## Spermatogenesis associated serine rich 2 (SPATS2) in Gallus gallus

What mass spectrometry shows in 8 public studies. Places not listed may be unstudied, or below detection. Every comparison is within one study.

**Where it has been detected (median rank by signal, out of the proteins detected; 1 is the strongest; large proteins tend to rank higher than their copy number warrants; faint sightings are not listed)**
* midbrain  rank 1400 of 5800 (1 study)
* DT40 cells  rank 1900 of 5100 (2 studies, 1700 to 2100)
* chondrogenic micromass culture  rank 2200 of 5900 (1 study)
* embryonic fibroblasts  rank 1400 of 2300 (1 study)
* bursa of Fabricius (Gallus gallus with Reticuloendotheliosis virus)  rank 2200 of 5600 (1 study)
* liver  rank 3300 of 5300 (1 study)
* brain  rank 3700 of 6300 (1 study)

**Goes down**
* day 6 vs day 1 of chondrogenic culture [chondrogenic micromass cultures from chicken embryonic limb bud chondroprogenitor cells]: 2.1x (n=3)